DFFA (CIDE-N domain-containing protein) in Gallus gallus [A0A1L1RIY5]

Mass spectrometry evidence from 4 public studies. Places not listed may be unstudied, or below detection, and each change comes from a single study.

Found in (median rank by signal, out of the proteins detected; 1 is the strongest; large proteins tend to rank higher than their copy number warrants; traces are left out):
- DT40 cells; #2900 of 6100 (1 study)
- midbrain; #3400 of 5800 (1 study)

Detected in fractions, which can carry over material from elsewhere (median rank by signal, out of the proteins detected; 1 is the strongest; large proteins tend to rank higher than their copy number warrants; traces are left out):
- DT40 cells, chromatin; #1200 of 5700 (1 study)

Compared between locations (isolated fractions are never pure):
- migrasomes (collagen) vs cell body, in Gallus gallus embryo cells: 1.5× lower (n=3)